# Histone-lysine N-methyltransferase SETD7 (SETD7) in Sus scrofa

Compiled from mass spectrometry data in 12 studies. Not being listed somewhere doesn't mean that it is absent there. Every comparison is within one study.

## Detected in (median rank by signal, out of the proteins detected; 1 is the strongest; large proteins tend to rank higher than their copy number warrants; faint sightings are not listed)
• fermented sausage (Sus scrofa with Lactococcus lactis) | rank 320 of 1900 (1 study)
• skeletal muscle | rank 870 of 3000 (1 study)
• longissimus dorsi muscle | rank 1100 of 5100 (1 study)
• pancreatic ductal organoids | rank 2200 of 8300 (1 study)
• endometrium | rank 2000 of 5100 (1 study)
• lung | rank 1900 of 4600 (1 study)
• cerebral cortex | rank 1900 of 4600 (1 study)
• caudate nucleus | rank 2400 of 5100 (1 study)
• lung | rank 2800 of 6100 (1 study)
• pancreas | rank 3200 of 6500 (2 studies, 3100 to 3200)
• left atrium | rank 3100 of 5200 (1 study)
• right atrium | rank 3300 of 5200 (1 study)
• pituitary gland | rank 3900 of 6400 (1 study)